**ARC, Activity-regulated cytoskeleton-associated protein in Homo sapiens**

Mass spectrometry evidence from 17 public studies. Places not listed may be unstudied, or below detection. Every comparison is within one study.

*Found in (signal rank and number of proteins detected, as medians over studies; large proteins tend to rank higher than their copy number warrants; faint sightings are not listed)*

cerebral cortex: #1900 of 5600 (1 study)
prefrontal cortex: #3500 of 8500 (1 study)
CA1 region of hippocampus: #3500 of 5300 (1 study)
white matter: #4500 of 6900 (1 study)
HT-1080 cells: #5200 of 8900 (1 study)

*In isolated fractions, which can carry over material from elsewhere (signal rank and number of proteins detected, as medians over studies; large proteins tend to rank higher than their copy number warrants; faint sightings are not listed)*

angular gyrus, sarkosyl-insoluble fraction: #1200 of 7500 (1 study)

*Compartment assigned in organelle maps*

nucleus (UniProt gives extracellular vesicle membrane and postsynaptic cell membrane): NCI-H1975 cells

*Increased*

MG132 vs untreated, in wild type — cytosolic fraction of human HEK293 cells — 2.9× (n=3)
MG132 vs DMSO in complete medium — human HEK293T cells — quantified only in MG132 complete (n=4)
MG132 vs DMSO in cysteine-free medium — human HEK293T cells — quantified only in MG132 cys-free (n=4)
acetaminophen plus interleukin-6 vs interleukin-6 alone — human HepG2 hepatoma cells — quantified only in IL-6 + APAP (n=3)
acetaminophen vs DMSO vehicle — human HepG2 hepatoma cells — quantified only in APAP (n=3)
elesclomol with CuCl2 vs vehicle (DMSO) — human HT-1080 fibrosarcoma cells — 1.7× (n=3)

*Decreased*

day 3 of neuronal differentiation vs undifferentiated iPSCs — human KOLF2.1J iPSCs differentiated into neurons in culture — quantified only in day 0 (n=5)
IFN-γ (48 h) vs no IFN-γ, both with PTP4A1 siRNA — human NCI-H1944 lung adenocarcinoma cells — 1.4× (n=3)
early-onset Alzheimer's disease vs age-matched cognitively unimpaired younger controls — post-mortem middle temporal lobe grey matter from human donors — 1.6× (n=11)

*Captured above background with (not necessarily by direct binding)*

APEX2-ULK1 vs APEX2 alone, both with FIP200 siRNA — APEX2 proximity-labelling streptavidin pull-downs from human HEK293 Flp-In T-REx cells — 2.9× (n=3)
AFG3L2-His pull-down vs cells without His-tagged bait — anti-His pull-downs from human HEK293T Flp-In T-REx cells after DSP cross-linking and digitonin lysis — 3.3× (n=4)

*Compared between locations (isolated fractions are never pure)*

density fraction 7 (mitochondria-enriched EVs) vs fraction 4 (endo-lysosomal-enriched EVs) — extracellular vesicles isolated by density gradient from postmortem brain tissue of individuals with Alzheimer's disease — 3.1× higher (n=8)
membrane/organelle fraction vs cytosol, resting cells — Homo sapiens CD4+ T cells — 4.2× higher (n=3)

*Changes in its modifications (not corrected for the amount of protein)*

S132 phosphorylation (Q7LC44): vvDD-IL2 vaccinia virus infection vs mock — human PANC-1 pancreatic carcinoma cells — 1.7× lower (n=4)